ATP1A1 Sodium/potassium-transporting ATPase subunit alpha, Ictidomys tridecemlineatus [A0A287DCW4]

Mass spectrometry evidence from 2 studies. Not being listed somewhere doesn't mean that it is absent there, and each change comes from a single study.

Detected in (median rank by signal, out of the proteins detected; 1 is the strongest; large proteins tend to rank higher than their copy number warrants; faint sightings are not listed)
  skeletal muscle fibers | rank 680 of 2600 (1 study)

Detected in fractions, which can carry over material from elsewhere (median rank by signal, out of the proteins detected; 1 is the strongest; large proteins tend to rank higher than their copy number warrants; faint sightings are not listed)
  heart, organelle-enriched fraction | rank 6 of 110 (1 study)

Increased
  isolated skeletal muscle fibres of thirteen-lined ground squirrels | winter interbout arousal vs summer active | 1.7x (n=5)